Orotate phosphoribosyltransferase (pyrE), Bacillus subtilis

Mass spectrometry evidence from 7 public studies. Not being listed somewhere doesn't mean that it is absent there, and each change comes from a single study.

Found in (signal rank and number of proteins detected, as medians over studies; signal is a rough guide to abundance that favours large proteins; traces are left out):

* pellicle biofilm; no. 400 of 2500 (1 study)
* cultured cells; no. 420 of 1500 (4 studies, 130 to 520)
* spores; no. 1100 of 1800 (1 study)

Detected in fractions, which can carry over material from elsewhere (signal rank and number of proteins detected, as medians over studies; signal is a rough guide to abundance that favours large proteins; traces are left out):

* cultured cells, cytosol; no. 300 of 1100 (1 study)

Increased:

* Bacillus subtilis strain 168 (KM0) cells grown in mineral salt medium; 75 g/L surfactin (10 min) vs untreated: 1.6-fold (n=3)

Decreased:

* cytosolic proteins of Bacillus subtilis 168 trp+ grown in Belitsky minimal medium; 1 mM diamide for 1 h vs untreated control: 2-fold (n=3)
* Bacillus subtilis 168 cells grown in LB; transition phase vs late exponential phase, wild type: 1.9-fold (n=4)